## BT_1100 Alpha-glucan phosphorylase, Bacteroides thetaiotaomicron [Q8A8R7]

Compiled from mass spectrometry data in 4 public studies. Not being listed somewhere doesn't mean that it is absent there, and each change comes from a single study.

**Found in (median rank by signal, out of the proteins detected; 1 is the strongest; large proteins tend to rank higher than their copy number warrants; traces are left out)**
- cultured cells | #640 of 1900 (4 studies, 100 to 860)
- cultured cells (Bacteroides thetaiotaomicron with Agathobacter rectalis) | #790 of 2000 (1 study)

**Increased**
- egg-white protein vs glucose as sole carbon source [Bacteroides thetaiotaomicron VPI-5482 cultures in minimal medium]: 2.1-fold (n=3)
- mucin vs glucose as sole carbon source [Bacteroides thetaiotaomicron VPI-5482 cultures in minimal medium]: 2.6-fold (n=3)
- egg-white protein vs yeast protein as sole carbon source [Bacteroides thetaiotaomicron VPI-5482 cultures in minimal medium]: 2-fold (n=4)

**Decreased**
- BT1221 (G6PDH) deletion vs wild type [whole cells of Bacteroides thetaiotaomicron VPI-5482]: 2.3-fold (n=6)